== Krt28, Keratin, type I cytoskeletal 28, Mus musculus ==

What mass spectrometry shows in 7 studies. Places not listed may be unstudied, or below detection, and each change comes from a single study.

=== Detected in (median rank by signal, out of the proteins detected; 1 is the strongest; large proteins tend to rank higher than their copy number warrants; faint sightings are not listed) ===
- skin: rank 610 of 2700 (3 studies, 150 to 1300)
- back skin dermis: rank 690 of 1900 (1 study)
- back skin: rank 1600 of 3600 (1 study)
- saliva: rank 1800 of 2700 (1 study)

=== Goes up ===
- RDEB vs wild type, 3-4 weeks old [forepaws of mice]: 35× (n=3)

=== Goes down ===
- RDEB vs wild type, 10 weeks old [forepaws of mice]: 7.3× (n=3)
- imiquimod with vehicle gel vs vehicle gel only [back skin of adult mice]: 25× (n=6)